**NUO1 (Nuo1p), Candida albicans [A0A1D8PU10]**

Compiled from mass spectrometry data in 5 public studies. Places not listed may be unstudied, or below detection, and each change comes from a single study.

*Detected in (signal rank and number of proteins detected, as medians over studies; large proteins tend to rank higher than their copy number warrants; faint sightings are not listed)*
- cultured cells; rank 920 of 3600 (3 studies, 820 to 1400)
- bone marrow-derived macrophages (Mus musculus with Candida albicans); rank 2400 of 9300 (1 study)

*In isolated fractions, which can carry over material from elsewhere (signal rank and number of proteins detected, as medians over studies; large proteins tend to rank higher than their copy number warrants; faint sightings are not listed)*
- cultured cells, mitochondria; rank 260 of 2000 (1 study)